**Schizosaccharomyces pombe SPAC11D3.02c UPF0039 protein C11D3.02c**

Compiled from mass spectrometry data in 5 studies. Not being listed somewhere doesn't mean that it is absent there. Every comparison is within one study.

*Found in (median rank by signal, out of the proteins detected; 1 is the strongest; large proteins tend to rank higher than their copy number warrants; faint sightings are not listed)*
- cultured cells; rank 680 of 2400 (3 studies, 260 to 760)

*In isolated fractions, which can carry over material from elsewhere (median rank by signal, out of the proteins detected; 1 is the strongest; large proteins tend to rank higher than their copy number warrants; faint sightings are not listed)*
- cultured cells, culture medium; rank 490 of 2800 (1 study)

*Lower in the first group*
- thiamine (4 h, slp1 repression) vs 0 h [fission yeast p41-nmt1:slp1 cells grown in EMM]: 1.7x (n=4)
- thiamine (5 h, slp1 repression) vs 0 h [fission yeast p41-nmt1:slp1 cells grown in EMM]: 1.7x (n=4)
- thiamine (6 h, slp1 repression) vs 0 h [fission yeast p41-nmt1:slp1 cells grown in EMM]: 2.1x (n=4)
- phosphate-free medium for 8 h vs before starvation [Schizosaccharomyces pombe whole-cell lysates]: 1.7x
- phosphate-free medium for 12 h vs before starvation [Schizosaccharomyces pombe whole-cell lysates]: 2.3x
- phosphate-free medium for 24 h vs before starvation [Schizosaccharomyces pombe whole-cell lysates]: 4.8x
- phosphate starvation for 12 h vs phosphate-replete medium [culture medium of Schizosaccharomyces pombe cells grown in defined synthetic medium for 12 h]: 1.6x (n=3)